Uncharacterized protein (FTN_0864), Francisella tularensis [A0Q687]

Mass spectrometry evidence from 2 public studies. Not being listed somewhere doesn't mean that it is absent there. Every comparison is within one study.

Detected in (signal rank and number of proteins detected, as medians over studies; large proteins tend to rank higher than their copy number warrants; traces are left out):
* cultured cells: rank 640 of 1300 (1 study)

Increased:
* membrane-enriched fraction of Francisella tularensis subsp. novicida U112 cultures; lpxD1 null mutant vs wild type, both at 21 °C: 3.4x (n=3)
* membrane-enriched fraction of Francisella tularensis subsp. novicida U112 cultures; lpxD1 null mutant vs wild type, both at 25 °C: 3.1x (n=3)

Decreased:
* membrane-enriched fraction of Francisella tularensis subsp. novicida U112 cultures; lpxL null mutant vs wild type, both at 21 °C: quantified only in WT 21C (n=3)